## FLNA (Filamin A), Chlorocebus sabaeus [A0A0D9R370]

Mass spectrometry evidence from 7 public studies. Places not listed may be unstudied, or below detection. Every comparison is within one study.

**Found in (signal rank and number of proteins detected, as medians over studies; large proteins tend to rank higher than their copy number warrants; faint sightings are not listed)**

  Vero E6 cells (Chlorocebus sabaeus with Severe acute respiratory syndrome coronavirus 2)	rank 20 of 2900 (6 studies, 13 to 31)
  COS-7 cells	rank 37 of 7900 (1 study)
  Vero E6 cells	rank 50 of 5100 (2 studies, 23 to 77)